Proteome of small extracellular vesicles released by human SK-MEL-147 melanoma cells [1-249 of 498]

Small extracellular vesicles were enriched from the culture medium of SK-MEL-147, a human melanoma cell line, and their proteins were measured by label-free mass spectrometry. These are control cells from a study asking whether vesicles carrying the nerve growth factor receptor NGFR (p75NTR) prepare lymph nodes for melanoma metastasis by acting on lymphatic endothelial cells.

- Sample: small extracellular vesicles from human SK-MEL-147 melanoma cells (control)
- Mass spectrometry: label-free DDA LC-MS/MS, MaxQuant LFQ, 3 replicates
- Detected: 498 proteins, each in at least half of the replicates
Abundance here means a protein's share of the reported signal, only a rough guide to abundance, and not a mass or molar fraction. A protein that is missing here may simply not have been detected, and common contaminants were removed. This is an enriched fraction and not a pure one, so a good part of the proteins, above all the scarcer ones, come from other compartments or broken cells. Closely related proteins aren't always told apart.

- MFGE8 Lactadherin  5.4%, usual location: membrane and secreted
- EDIL3 EGF-like repeat and discoidin I-like domain-containing protein 3  4.3%, usual location: secreted
- ACTB Actin, cytoplasmic 1  4.3%, usual location: cytoplasm and cytoskeleton
- CLTC Clathrin heavy chain 1  3.9%, usual location: cytoplasmic vesicle membrane and membrane
- RPS27A Ubiquitin-ribosomal protein eS31 fusion protein  3.4%, usual location: cytoplasm and nucleus
- PDCD6IP Programmed cell death 6-interacting protein  3%, usual location: cytoplasm and cytosol
- EEF1A1/EEF1A1P5 Elongation factor 1-alpha 1  2.9%, usual location: cytoplasm and nucleus
- PABPC1/PABPC3 Polyadenylate-binding protein 1  2.8%, usual location: cytoplasm and stress granule
- HSPA8 Heat shock cognate 71 kDa protein  2.3%, usual location: cytoplasm and melanosome
- PTGFRN Prostaglandin F2 receptor negative regulator  2%, usual location: endoplasmic reticulum and Golgi
- ANXA2/ANXA2P2 Annexin A2  1.9%, usual location: secreted and extracellular space
- ITGB1 Integrin beta-1  1.7%, usual location: cell membrane and cell projection
- CD81 CD81 antigen  1.6%, usual location: cell membrane and basolateral cell membrane
- TGFBI Transforming growth factor-beta-induced protein ig-h3  1.5%, usual location: secreted and extracellular space
- SDCBP Syntenin-1  1.5%, usual location: cell junction and focal adhesion
- H4C1 Histone H4  1.3%, usual location: nucleus and chromosome
- ITGA3 Integrin alpha-3  1.2%, usual location: cell membrane and cell projection
- TUBA1A/TUBA3E Tubulin alpha-1A chain  1.2%, usual location: cytoplasm and cytoskeleton
- H2BC13/H2BC14/H2BC15/… Histone H2B type 1-L  1.1%, usual location: nucleus and chromosome
- PCBP2 Poly(rC) binding protein 2  1.1%
- H3C15 Histone H3.2  0.97%, usual location: nucleus and chromosome
- SH3GL1 Endophilin-A2  0.93%, usual location: cytoplasm and early endosome membrane
- TLN1 Talin-1  0.92%, usual location: cell projection and ruffle membrane
- HSP90AA1 Heat shock protein HSP 90-alpha  0.88%, usual location: nucleus and cytoplasm
- AHCY Adenosylhomocysteinase  0.84%, usual location: cytoplasm and melanosome
- LGALS3BP Galectin-3-binding protein  0.8%, usual location: secreted and extracellular space
- TUBB4B Tubulin beta-4B chain  0.79%, usual location: cytoplasm and cytoskeleton
- PKM Pyruvate kinase PKM  0.76%, usual location: cytoplasm and nucleus
- CFL1 Cofilin-1  0.71%, usual location: nucleus and cytoplasm
- GAPDH Glyceraldehyde-3-phosphate dehydrogenase  0.7%, usual location: cytoplasm and cytosol
- ENO1 Alpha-enolase  0.67%, usual location: cytoplasm and cell membrane
- H2AX/H2AC21/H2AC1 Histone H2AX  0.66%, usual location: nucleus and chromosome
- MSN Moesin  0.64%, usual location: cell membrane and cytoplasm
- NT5E 5'-nucleotidase  0.63%, usual location: cell membrane
- MELTF Melanotransferrin  0.63%, usual location: cell membrane
- YWHAZ 14-3-3 protein zeta/delta  0.62%, usual location: cytoplasm and melanosome
- CD59 CD59 glycoprotein  0.6%, usual location: cell membrane and secreted
- EEF2 Elongation factor 2  0.55%, usual location: cytoplasm and nucleus
- FN1 Fibronectin  0.51%, usual location: secreted and extracellular space
- PFN1 Profilin-1  0.46%, usual location: cytoplasm and cytoskeleton
- TSG101 Tumor susceptibility gene 101 protein  0.43%, usual location: cytoplasm and early endosome membrane
- HSPA1B/HSPA1A Heat shock 70 kDa protein 1B  0.42%, usual location: cytoplasm and cytoskeleton
- PLAUR Urokinase plasminogen activator surface receptor  0.42%, usual location: cell membrane and cell projection
- MCAM Cell surface glycoprotein MUC18  0.41%, usual location: membrane
- SRP14 Signal recognition particle 14 kDa protein  0.4%, usual location: cytoplasm
- HLA-DRB1 HLA class II histocompatibility antigen, DRB1 beta chain  0.39%, usual location: cell membrane and endoplasmic reticulum
- HSP90AB1 Heat shock protein HSP 90-beta  0.38%, usual location: cytoplasm and melanosome
- CD44 CD44 antigen  0.38%, usual location: cell membrane and cell projection
- DYNC1H1 Cytoplasmic dynein 1 heavy chain 1  0.37%, usual location: cytoplasm and cytoskeleton
- S100A6 Protein S100-A6  0.37%, usual location: nucleus and cytoplasm
- FLNA Filamin-A  0.37%, usual location: cytoplasm and cell cortex
- GNAI2 Guanine nucleotide-binding protein G(i) subunit alpha-2  0.37%, usual location: cytoplasm and cytoskeleton
- FBLN1 Fibulin-1  0.37%, usual location: secreted and extracellular space
- PPIA Peptidyl-prolyl cis-trans isomerase A  0.37%, usual location: cytoplasm and secreted
- RAC1/RAC3 Ras-related C3 botulinum toxin substrate 1  0.36%, usual location: cell membrane and melanosome
- TSPAN4 Tetraspanin-4  0.35%, usual location: cell membrane
- RAP1B/RAP1BL Ras-related protein Rap-1b  0.35%, usual location: cell membrane and cytoplasm
- GDI2 Rab GDP dissociation inhibitor beta  0.33%, usual location: cytoplasm and membrane
- HLA-DRA HLA class II histocompatibility antigen, DR alpha chain  0.33%, usual location: cell membrane and endoplasmic reticulum
- ANXA1 Annexin A1  0.32%, usual location: nucleus and cytoplasm
- TUBA4A Tubulin alpha-4A chain  0.31%, usual location: cytoplasm and cytoskeleton
- RHOA Transforming protein RhoA  0.31%, usual location: cell membrane and cytoplasm
- EHD1 EH domain-containing protein 1  0.31%, usual location: recycling endosome membrane and early endosome membrane
- TUBA1B Tubulin alpha-1B chain  0.3%, usual location: cytoplasm and cytoskeleton
- ACTC1/ACTA1/ACTA2/… Actin, alpha cardiac muscle 1  0.3%, usual location: cytoplasm and cytoskeleton
- CDC42 Cell division control protein 42 homolog  0.29%, usual location: cell membrane and cytoplasm
- GPRC5A Retinoic acid-induced protein 3  0.29%, usual location: cell membrane and cytoplasmic vesicle membrane
- ITGA4 Integrin alpha-4  0.29%, usual location: membrane
- YWHAE 14-3-3 protein epsilon  0.28%, usual location: nucleus and cytoplasm
- WDR1 WD repeat-containing protein 1  0.28%, usual location: cytoplasm and cytoskeleton
- B2M Beta-2-microglobulin  0.28%, usual location: secreted and cell surface
- ATP1A1 Sodium/potassium-transporting ATPase subunit alpha-1  0.28%, usual location: cell membrane and basolateral cell membrane
- GNB2 Guanine nucleotide-binding protein G(I)/G(S)/G(T) subunit beta-2  0.27%, usual location: cytoplasm and perinuclear region
- SLC3A2 Amino acid transporter heavy chain SLC3A2  0.26%, usual location: apical cell membrane and cell membrane
- PACSIN2 Protein kinase C and casein kinase substrate in neurons protein 2  0.26%, usual location: cytoplasm and cytoskeleton
- CLIC1 Chloride intracellular channel protein 1  0.26%, usual location: nucleus and cytoplasm
- PCBP1 Poly(rC)-binding protein 1  0.26%, usual location: nucleus and cytoplasm
- RAN GTP-binding nuclear protein Ran  0.25%, usual location: nucleus and cytoplasm
- PGK1 Phosphoglycerate kinase 1  0.25%, usual location: cytoplasm and cytosol
- MYH9 Myosin-9  0.25%, usual location: cytoplasm and cytoskeleton
- HLA-A HLA class I histocompatibility antigen, A alpha chain  0.25%, usual location: cell membrane and endoplasmic reticulum
- IGSF8 Immunoglobulin superfamily member 8  0.24%, usual location: cell membrane
- CALM2 Calmodulin  0.24%
- ARF1 ADP-ribosylation factor 1  0.22%, usual location: Golgi and synapse
- RAB7A Ras-related protein Rab-7a  0.21%, usual location: cytoplasmic vesicle and phagosome membrane
- EHD4 EH domain-containing protein 4  0.21%, usual location: early endosome membrane and recycling endosome membrane
- PABPC4 Polyadenylate-binding protein 4  0.2%, usual location: cytoplasm
- LDHA L-lactate dehydrogenase A chain  0.19%, usual location: cytoplasm
- ACO1 Cytoplasmic aconitate hydratase  0.19%, usual location: cytoplasm and cytosol
- TPI1 Triosephosphate isomerase  0.19%, usual location: cytoplasm
- LDHB L-lactate dehydrogenase B chain  0.19%, usual location: cytoplasm and mitochondrion
- GNB1 Guanine nucleotide-binding protein G(I)/G(S)/G(T) subunit beta-1  0.19%
- EIF4A1 Eukaryotic initiation factor 4A-I  0.19%, usual location: cytoplasm and perinuclear region
- HSPG2 Basement membrane-specific heparan sulfate proteoglycan core protein  0.18%, usual location: secreted and extracellular space
- TUBB Tubulin beta chain  0.18%, usual location: cytoplasm and cytoskeleton
- PACSIN3 Protein kinase C and casein kinase substrate in neurons protein 3  0.18%, usual location: cytoplasm and cell membrane
- EPHA2 Ephrin type-A receptor 2  0.18%, usual location: cell membrane and cell projection
- SRP9 Signal recognition particle 9 kDa protein  0.17%, usual location: cytoplasm
- TAGLN2 Transgelin-2  0.17%
- GRB2 Growth factor receptor-bound protein 2  0.17%, usual location: nucleus and cytoplasm
- ITCH E3 ubiquitin-protein ligase Itchy homolog  0.17%, usual location: cell membrane and cytoplasm
- BASP1 Brain acid soluble protein 1  0.17%, usual location: cell membrane and cell projection
- LDLR Low-density lipoprotein receptor  0.17%, usual location: cell membrane and membrane
- YWHAG 14-3-3 protein gamma  0.17%, usual location: cytoplasm and cytosol
- RAB1A Ras-related protein Rab-1A  0.16%, usual location: Golgi and endoplasmic reticulum
- ITGA6 Integrin alpha-6  0.16%, usual location: cell membrane
- CHMP4B Charged multivesicular body protein 4b  0.16%, usual location: cytoplasm and cytosol
- YWHAB 14-3-3 protein beta/alpha  0.16%, usual location: cytoplasm and melanosome
- PDCD6 Programmed cell death protein 6  0.15%, usual location: endoplasmic reticulum and cytoplasmic vesicle
- CD151 CD151 antigen  0.15%, usual location: cell membrane
- GNG12 Guanine nucleotide-binding protein G(I)/G(S)/G(O) subunit gamma-12  0.15%, usual location: cell membrane
- H1-4/H1-3 Histone H1.4  0.15%, usual location: nucleus and chromosome
- ALDOA Fructose-bisphosphate aldolase A  0.15%, usual location: cytoplasm and myofibril
- ASS1 Argininosuccinate synthase  0.15%, usual location: cytoplasm and cytosol
- DNAJA1 DnaJ homolog subfamily A member 1  0.15%, usual location: membrane and cytoplasm
- FKBP1A Peptidyl-prolyl cis-trans isomerase FKBP1A  0.15%, usual location: cytoplasm and cytosol
- FTH1 Ferritin heavy chain  0.14%, usual location: cytoplasm and lysosome
- TNC Tenascin  0.14%
- UBA1 Ubiquitin-like modifier-activating enzyme 1  0.14%, usual location: cytoplasm and mitochondrion
- RAB11B Ras-related protein Rab-11B  0.14%, usual location: recycling endosome membrane and cytoplasmic vesicle
- EEF1A2 Elongation factor 1-alpha 2  0.14%, usual location: endoplasmic reticulum
- CNP 2',3'-cyclic-nucleotide 3'-phosphodiesterase  0.14%, usual location: membrane and melanosome
- BROX BRO1 domain-containing protein BROX  0.13%, usual location: nucleus
- TFRC Transferrin receptor protein 1  0.13%, usual location: cell membrane and melanosome
- ANXA5 Annexin A5  0.13%
- PGAM1 Phosphoglycerate mutase 1  0.13%
- ADAM10 Disintegrin and metalloproteinase domain-containing protein 10  0.12%, usual location: cell membrane and Golgi
- MARCKS Myristoylated alanine-rich C-kinase substrate  0.12%, usual location: cell membrane and cytoplasm
- CLTA Clathrin light chain A  0.12%, usual location: cytoplasmic vesicle membrane and membrane
- VPS28 Vacuolar protein sorting-associated protein 28 homolog  0.12%, usual location: cell membrane and late endosome membrane
- ANPEP Aminopeptidase N  0.12%, usual location: cell membrane
- TXN Thioredoxin  0.12%, usual location: nucleus and cytoplasm
- CDH13 Cadherin-13  0.12%, usual location: cell membrane and cytoplasm
- YWHAQ 14-3-3 protein theta  0.12%, usual location: cytoplasm
- COL6A1 Collagen alpha-1(VI) chain  0.12%, usual location: secreted and extracellular space
- C3 Complement C3  0.12%, found in 2 of 3, usual location: secreted and cell surface
- MVB12A Multivesicular body subunit 12A  0.12%, usual location: cytoplasm and nucleus
- GALK1 Galactokinase  0.11%
- ITGA5 Integrin alpha-5  0.11%, usual location: cell membrane and cell junction
- ATIC Bifunctional purine biosynthesis protein ATIC  0.11%, usual location: cytoplasm and cytosol
- ACTN4 Alpha-actinin-4  0.11%, usual location: nucleus and cytoplasm
- ILK Scaffold protein ILK  0.11%, usual location: cell junction and focal adhesion
- PYGB Glycogen phosphorylase, brain form  0.11%
- CD109 CD109 antigen  0.11%, usual location: cell membrane
- CLTB Clathrin light chain B  0.11%, usual location: cytoplasmic vesicle membrane and membrane
- CD276 CD276 antigen  0.11%, usual location: membrane
- RHOG Rho-related GTP-binding protein RhoG  0.11%, usual location: cell membrane
- A0A0G2JMW2  0.1%
- PGM1 Phosphoglucomutase-1  0.1%, usual location: cytoplasm
- ALDH9A1 4-trimethylaminobutyraldehyde dehydrogenase  0.1%, usual location: cytoplasm and cytosol
- VPS37B Vacuolar protein sorting-associated protein 37B  0.1%, usual location: late endosome membrane
- ACTR3 Actin-related protein 3  0.1%, usual location: cytoplasm and cytoskeleton
- TTYH3 Protein tweety homolog 3  0.1%, usual location: cell membrane
- RAB35 Ras-related protein Rab-35  0.1%, usual location: cell membrane and membrane
- FASN Fatty acid synthase  0.1%, usual location: cytoplasm and melanosome
- ITGA2 Integrin alpha-2  0.1%, usual location: membrane
- CTNND1 Catenin delta-1  0.1%, usual location: cell junction and adherens junction
- CTNNA1 Catenin alpha-1  0.099%, usual location: cytoplasm and cytoskeleton
- BSG Basigin  0.097%, usual location: melanosome and cell membrane
- AKR1A1 Aldo-keto reductase family 1 member A1  0.093%, usual location: cytoplasm and cytosol
- RAB5C Ras-related protein Rab-5C  0.093%, usual location: cell membrane and early endosome membrane
- SLC1A5 Neutral amino acid transporter B(0)  0.092%, usual location: cell membrane and melanosome
- PLEK Pleckstrin  0.09%
- NRP1 Neuropilin-1  0.09%, usual location: secreted and mitochondrion
- ITGAV Integrin alpha-V  0.089%, usual location: cell membrane and cell junction
- NME2/NME2P1 Nucleoside diphosphate kinase B  0.089%, usual location: cytoplasm and cell projection
- BANF1 Barrier-to-autointegration factor  0.088%, usual location: nucleus and chromosome
- CD9 CD9 antigen  0.087%, usual location: cell membrane and membrane
- ACTR2 Actin-related protein 2  0.087%, usual location: cytoplasm and cytoskeleton
- ILF3 Interleukin enhancer-binding factor 3  0.086%, usual location: nucleus and nucleolus
- PGD 6-phosphogluconate dehydrogenase, decarboxylating  0.086%, usual location: cytoplasm
- IST1 IST1 homolog  0.085%, usual location: cytoplasmic vesicle and cytoplasm
- H2AZ2/H2AZ1 Histone H2A.V  0.084%, found in 2 of 3, usual location: nucleus and chromosome
- YBX1 Y-box-binding protein 1  0.084%, usual location: cytoplasm and nucleus
- SDC4 Syndecan-4  0.082%, usual location: membrane and secreted
- MMP14 Matrix metalloproteinase-14  0.082%, usual location: cell membrane and melanosome
- CAP1 Adenylyl cyclase-associated protein 1  0.081%, usual location: cell membrane
- CEP55 Centrosomal protein of 55 kDa  0.081%, usual location: cytoplasm and cytoskeleton
- ALDH1L1 Cytosolic 10-formyltetrahydrofolate dehydrogenase  0.08%, usual location: cytoplasm and cytosol
- CCT2 T-complex protein 1 subunit beta  0.08%, usual location: cytoplasm
- HLA-B HLA class I histocompatibility antigen, B alpha chain  0.079%, usual location: cell membrane and endoplasmic reticulum
- ALCAM CD166 antigen  0.079%, usual location: cell membrane and cell projection
- ABHD17B Alpha/beta hydrolase domain-containing protein 17B  0.079%, usual location: cell membrane and recycling endosome membrane
- DIP2B Disco-interacting protein 2 homolog B  0.078%, usual location: cell projection and dendrite
- IQGAP1 Ras GTPase-activating-like protein IQGAP1  0.077%, usual location: cell membrane and nucleus
- EHD2 EH domain-containing protein 2  0.077%, usual location: cell membrane and membrane
- RAB10 Ras-related protein Rab-10  0.076%, usual location: cytoplasmic vesicle membrane and Golgi
- PPP2R1A Serine/threonine-protein phosphatase 2A 65 kDa regulatory subunit A alpha isoform  0.075%, usual location: cytoplasm and nucleus
- FLRT3 Leucine-rich repeat transmembrane protein FLRT3  0.074%, usual location: cell membrane and presynaptic cell membrane
- LGALS1 Galectin-1  0.073%, usual location: secreted and extracellular space
- EIF5A/EIF5AL1/EIF5A2 Eukaryotic translation initiation factor 5A-1  0.073%, usual location: cytoplasm and nucleus
- CORO1A Coronin-1A  0.072%, usual location: cytoplasm and cytoskeleton
- SFRP1 Secreted frizzled-related protein 1  0.071%, usual location: secreted
- VCL Vinculin  0.07%, usual location: cell membrane and cell junction
- TUBB3 Tubulin beta-3 chain  0.07%, usual location: cytoplasm and cytoskeleton
- RAP2B Ras-related protein Rap-2b  0.069%, usual location: recycling endosome membrane
- MYO1C Unconventional myosin-Ic  0.069%, usual location: cytoplasm and nucleus
- S100A11 Protein S100-A11  0.069%, usual location: cytoplasm and nucleus
- RAB8A Ras-related protein Rab-8A  0.069%, usual location: cell membrane and Golgi
- FERMT3 Fermitin family homolog 3  0.068%, usual location: cell projection and podosome
- GANAB Neutral alpha-glucosidase AB  0.067%, usual location: endoplasmic reticulum and Golgi
- DDX3X/DDX3Y ATP-dependent RNA helicase DDX3X  0.067%, usual location: cell membrane and nucleus
- F10 Coagulation factor X  0.066%, usual location: secreted
- IMPDH2 Inosine-5'-monophosphate dehydrogenase 2  0.066%, usual location: cytoplasm and nucleus
- CLEC11A C-type lectin domain family 11 member A  0.065%, usual location: cytoplasm and secreted
- GSTP1 Glutathione S-transferase P  0.065%, usual location: cytoplasm and mitochondrion
- ACLY ATP-citrate synthase  0.065%, usual location: cytoplasm and cytosol
- CTNNB1 Catenin beta-1  0.065%, usual location: cytoplasm and nucleus
- RPLP2 Large ribosomal subunit protein P2  0.063%
- CD55 Complement decay-accelerating factor  0.063%, usual location: cell membrane and secreted
- RPS2 Small ribosomal subunit protein uS5  0.063%, usual location: cytoplasm and nucleus
- CHMP2A Charged multivesicular body protein 2a  0.062%, usual location: late endosome membrane and nucleus
- EZR Ezrin  0.062%, usual location: apical cell membrane and cell projection
- CD99 CD99 antigen  0.062%, usual location: membrane
- NGFR Tumor necrosis factor receptor superfamily member 16  0.06%, usual location: cell membrane and cytoplasm
- VIM Vimentin  0.06%, usual location: cytoplasm and cytoskeleton
- UGDH UDP-glucose 6-dehydrogenase  0.06%
- HLA-DPA1 HLA class II histocompatibility antigen, DP alpha 1 chain  0.059%, usual location: cell membrane and endoplasmic reticulum
- NUDT21 Cleavage and polyadenylation specificity factor subunit 5  0.059%, usual location: nucleus and cytoplasm
- PPP1CA Serine/threonine-protein phosphatase PP1-alpha catalytic subunit  0.059%, usual location: cytoplasm and nucleus
- CSRP1 Cysteine and glycine-rich protein 1  0.059%, usual location: nucleus
- DNAJA2 DnaJ homolog subfamily A member 2  0.059%, found in 2 of 3, usual location: membrane
- ZC3HAV1 Zinc finger CCCH-type antiviral protein 1  0.057%, found in 2 of 3, usual location: cytoplasm and nucleus
- TSPAN14 Tetraspanin-14  0.057%, usual location: cell membrane
- SLC2A1 Solute carrier family 2, facilitated glucose transporter member 1  0.057%, usual location: cell membrane and melanosome
- VPS4A Vacuolar protein sorting-associated protein 4A  0.057%, usual location: late endosome membrane and midbody
- B4GAT1 Beta-1,4-glucuronyltransferase 1  0.056%, found in 2 of 3, usual location: Golgi
- HNRNPK Heterogeneous nuclear ribonucleoprotein K  0.056%, usual location: cytoplasm and nucleus
- RRAS2 Ras-related protein R-Ras2  0.055%, usual location: cell membrane and Golgi
- PCDHGC3 Protocadherin gamma-C3  0.055%, usual location: cell membrane
- EXT1 Exostosin-1  0.055%, usual location: Golgi and endoplasmic reticulum
- ADAM9 Disintegrin and metalloproteinase domain-containing protein 9  0.054%, usual location: cell membrane and secreted
- SLC16A1 Monocarboxylate transporter 1  0.054%, usual location: cell membrane and basolateral cell membrane
- PHGDH D-3-phosphoglycerate dehydrogenase  0.054%
- OGN Mimecan  0.054%, usual location: secreted and extracellular space
- PTPN23 Tyrosine-protein phosphatase non-receptor type 23  0.054%, usual location: nucleus and cytoplasm
- SEMA7A Semaphorin-7A  0.052%, usual location: cell membrane
- ARF6 ADP-ribosylation factor 6  0.052%, usual location: cytoplasm and cytosol
- CCT6A T-complex protein 1 subunit zeta  0.052%, usual location: cytoplasm
- CLIC4 Chloride intracellular channel protein 4  0.052%, usual location: cytoplasm and cytoskeleton
- PRDX1 Peroxiredoxin-1  0.051%, usual location: cytoplasm and melanosome
- IGFALS Insulin-like growth factor-binding protein complex acid labile subunit  0.051%, usual location: secreted and extracellular space
- PEBP1 Phosphatidylethanolamine-binding protein 1  0.05%, usual location: cytoplasm
- ATP2B4 Plasma membrane calcium-transporting ATPase 4  0.05%, usual location: cell membrane and cell projection
- GNAI3 Guanine nucleotide-binding protein G(i) subunit alpha-3  0.049%, usual location: cytoplasm and cell membrane
- DCBLD2 Discoidin, CUB and LCCL domain-containing protein 2  0.049%, usual location: membrane
- CCT5 T-complex protein 1 subunit epsilon  0.049%, usual location: cytoplasm and cytoskeleton
- EEF1G Elongation factor 1-gamma  0.049%
- AKR1B1 Aldo-keto reductase family 1 member B1  0.049%, found in 2 of 3, usual location: cytoplasm

The most abundant proteins are typical of small vesicles: the phosphatidylserine-binding proteins lactadherin (MFGE8) and EDIL3, the tetraspanin CD81 and its partner PTGFRN, and the ESCRT-associated proteins ALIX (PDCD6IP), syntenin-1 and TSG101. Melanoma-associated surface proteins such as melanotransferrin, MCAM and the integrins ITGB1 and ITGA3 also appear. Histones, ribosomal proteins and glycolytic enzymes point to some co-isolated non-vesicular material, as is common in vesicle preparations from cell culture.